## PC 46:5

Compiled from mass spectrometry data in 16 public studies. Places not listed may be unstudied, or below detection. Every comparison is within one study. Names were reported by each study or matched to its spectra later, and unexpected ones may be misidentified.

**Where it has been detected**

kidney (Mus musculus): 2 studies
sciatic nerve (Mus musculus): 2 studies
skeletal muscle (Danio rerio): 1 study
blood plasma (Homo sapiens): 1 study
Huh7 cells (Homo sapiens): 1 study
Huh-7 Lok cells (Homo sapiens): 1 study
GSC 8-11 cells (Homo sapiens): 1 study
BT-549 cells (Homo sapiens): 1 study
22Rv1 cells (Homo sapiens): 1 study
superior frontal grey matter (Homo sapiens): 1 study
superior frontal white matter (Homo sapiens): 1 study
superior parietal grey matter (Homo sapiens): 1 study
superior parietal white matter (Homo sapiens): 1 study
MIA PaCa-2 cells (Homo sapiens): 1 study
foreskin fibroblasts (Homo sapiens with human cytomegalovirus): 1 study
foreskin fibroblasts (Homo sapiens): 1 study
foreskin fibroblasts (Homo sapiens with Human betaherpesvirus 5): 1 study
umbilical vein endothelial cells (Homo sapiens): 1 study
ARPE-19 cells (Homo sapiens): 1 study
MRC-5 cells (Homo sapiens): 1 study
MRC-9 cells (Homo sapiens): 1 study
foreskin fibroblasts (Human betaherpesvirus 5): 1 study
umbilical vein endothelial cells (Human betaherpesvirus 5): 1 study
ARPE-19 cells (Human betaherpesvirus 5): 1 study
MRC-5 cells (Human betaherpesvirus 5): 1 study
MRC-9 cells (Human betaherpesvirus 5): 1 study
brain (Mus musculus): 1 study
testis (Mus musculus): 1 study
retina (Mus musculus): 1 study
blood plasma (Mus musculus): 1 study
colon (Rattus norvegicus): 1 study
intestinal neoplasm (Rattus norvegicus): 1 study
blood serum (Rattus norvegicus): 1 study
blood plasma (Rattus norvegicus): 1 study
kidney (Rattus norvegicus): 1 study
lung (Rattus norvegicus): 1 study

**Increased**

human foreskin fibroblast (HFF) cells grown to confluence and serum-starved; HCMV infection vs mock infection, 72 h post-infection: 1.7× (n=3)
human foreskin fibroblasts (HFF), confluent and serum-starved; HCMV infection (72 h) vs mock infection: 5.2× (n=10)

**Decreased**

testis of 8-10 week old male C57BL/6J mice; Fads2 knockout vs wild type: 15× (n=3)